**RHTO_00236 – UDP-glucose:glycoprotein glucosyltransferase, Rhodotorula toruloides**

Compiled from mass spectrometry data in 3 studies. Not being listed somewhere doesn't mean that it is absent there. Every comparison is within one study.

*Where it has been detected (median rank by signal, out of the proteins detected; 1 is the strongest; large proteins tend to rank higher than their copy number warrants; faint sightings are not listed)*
- cultured cells — no. 1100 of 2800 (3 studies, 990 to 1700)

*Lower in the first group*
- 120 h stationary phase vs 48 h exponential phase [Rhodotorula toruloides cells grown on xylose in batch bioreactors]: 2.4× (n=3)
- 168 h late stationary phase vs 48 h exponential phase [Rhodotorula toruloides cells grown on xylose in batch bioreactors]: 2.9× (n=3)